== LOC107050351 (Aldedh domain-containing protein), Gallus gallus ==

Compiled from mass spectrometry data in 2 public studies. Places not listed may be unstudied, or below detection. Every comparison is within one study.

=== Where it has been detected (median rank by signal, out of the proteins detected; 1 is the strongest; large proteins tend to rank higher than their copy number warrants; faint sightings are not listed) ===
* bursa of Fabricius (Gallus gallus with Reticuloendotheliosis virus); #3100 of 5600 (1 study)

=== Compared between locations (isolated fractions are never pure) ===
* Gallus gallus embryo cells; migrasomes (collagen) vs cell body: 1.7-fold lower (n=3)
* Gallus gallus embryo cells; migrasomes (trypsin) vs cell body: 1.9-fold lower (n=2)